**Modified nucleosides in total RNA of the methanogen Methanococcus maripaludis**

Total RNA from cultured Methanococcus maripaludis, a mesophilic methanogenic archaeon, was digested to single nucleosides and measured by targeted triple-quadrupole LC-MS/MS against a panel of modified nucleoside standards. Most modifications in total RNA come from tRNA and rRNA, which dominate cellular RNA.

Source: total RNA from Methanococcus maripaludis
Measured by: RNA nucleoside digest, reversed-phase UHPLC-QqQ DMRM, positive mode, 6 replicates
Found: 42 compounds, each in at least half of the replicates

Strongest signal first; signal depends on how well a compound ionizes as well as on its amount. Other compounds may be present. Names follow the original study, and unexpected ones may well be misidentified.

{"compound": "Adenosine", "seen_in": "6/6"}
{"compound": "Guanosine", "seen_in": "6/6"}
{"compound": "1-Methyladenosine", "seen_in": "6/6"}
{"compound": "Cytidine", "seen_in": "6/6"}
{"compound": "Uridine", "seen_in": "6/6"}
{"compound": "N6,N6-Dimethyladenosine", "seen_in": "6/6"}
{"compound": "2'-O-Methylcytidine", "seen_in": "6/6"}
{"compound": "N6-Methyl-N6-threonylcarbamoyladenosine", "seen_in": "3/6"}
{"compound": "1-Methylinosine", "seen_in": "6/6"}
{"compound": "N2,N2-Dimethylguanosine", "seen_in": "6/6"}
{"compound": "2-Thiocytidine", "seen_in": "6/6"}
{"compound": "2'-O-Methylguanosine", "seen_in": "6/6"}
{"compound": "5-Carboxymethyluridine", "seen_in": "6/6"}
{"compound": "N2-Methylguanosine", "seen_in": "6/6"}
{"compound": "5,2'-O-Dimethyluridine", "seen_in": "6/6"}
{"compound": "4-Demethylwyosine", "seen_in": "6/6"}
{"compound": "1-Methylpseudouridine", "seen_in": "6/6"}
{"compound": "Pseudouridine", "seen_in": "6/6"}
{"compound": "5-Carboxycytidine", "seen_in": "4/6"}
{"compound": "2'-O-Methyluridine", "seen_in": "6/6"}
{"compound": "Isowyosine", "seen_in": "6/6"}
{"compound": "N2,N2,7-Trimethylguanosine", "seen_in": "4/6"}
{"compound": "4-Thiouridine", "seen_in": "6/6"}
{"compound": "5-Methylaminomethyl-2-thiouridine", "seen_in": "6/6"}
{"compound": "3-Methylpseudouridine", "seen_in": "6/6"}
{"compound": "N2,2'-O-Dimethylguanosine", "seen_in": "5/6"}
{"compound": "5-Methyldihydrouridine", "seen_in": "6/6"}
{"compound": "N6-Threonylcarbamoyladenosine", "seen_in": "6/6"}
{"compound": "5-Carbamoylmethyluridine", "seen_in": "6/6"}
{"compound": "N6-Formyladenosine", "seen_in": "6/6"}
{"compound": "2-Thiouridine", "seen_in": "6/6"}
{"compound": "5-Formylcytidine", "seen_in": "6/6"}
{"compound": "N2,7-Dimethylguanosine", "seen_in": "4/6"}
{"compound": "N6-Hydroxymethyladenosine", "seen_in": "6/6"}
{"compound": "3,2'-O-Dimethyluridine", "seen_in": "6/6"}
{"compound": "5-Hydroxyuridine", "seen_in": "6/6"}
{"compound": "2,8-Dimethyladenosine", "seen_in": "5/6"}
{"compound": "3-(3-Amino-3-carboxypropyl)uridine", "seen_in": "6/6"}
{"compound": "5-Carboxymethylaminomethyluridine", "seen_in": "6/6"}
{"compound": "N4,N4,2'-O-Trimethylcytidine", "seen_in": "6/6"}
{"compound": "2'-O-Methylinosine", "seen_in": "6/6"}
{"compound": "N6,N6,2'-O-Trimethyladenosine", "seen_in": "6/6"}

Alongside the four canonical nucleosides, methylated adenosines (1-methyladenosine, N6,N6-dimethyladenosine) and 2'-O-methylcytidine rank highest, which fits heavily modified rRNA and tRNA. Wyosine-family nucleosides (4-demethylwyosine, isowyosine), typical of archaeal tRNA position 37, are detected. Signal depends strongly on each nucleoside's ionization efficiency, so ranks are not molar amounts; uridine, for example, responds poorly in positive mode.